## SBSPON – Somatomedin B and thrombospondin type 1 domain containing, Sus scrofa

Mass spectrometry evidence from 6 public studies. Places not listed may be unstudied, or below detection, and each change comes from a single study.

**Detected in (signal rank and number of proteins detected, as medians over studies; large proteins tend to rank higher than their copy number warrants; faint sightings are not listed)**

• glomerulus  #75 of 1400 (1 study)
• artery  #560 of 2100 (1 study)
• lung  #2300 of 4600 (1 study)
• lung lower lobe  #2100 of 3200 (1 study)
• lung  #3300 of 6100 (1 study)
• pancreas  #3800 of 6900 (1 study)

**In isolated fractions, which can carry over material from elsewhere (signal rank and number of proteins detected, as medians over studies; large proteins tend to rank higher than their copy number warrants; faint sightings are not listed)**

• artery, decellularized extracellular matrix  #560 of 2400 (1 study)